PC P-38:1

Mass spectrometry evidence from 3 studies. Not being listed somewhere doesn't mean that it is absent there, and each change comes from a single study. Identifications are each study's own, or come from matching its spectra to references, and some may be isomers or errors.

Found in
• kidney (Mus musculus)	1 study
• blood serum (Mus musculus)	1 study
• cerebral cortex (Mus musculus)	1 study

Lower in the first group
• high-fat diet vs chow diet, both with plain water [serum of adult male C57BL/6 mice]: 2.7x (n=11)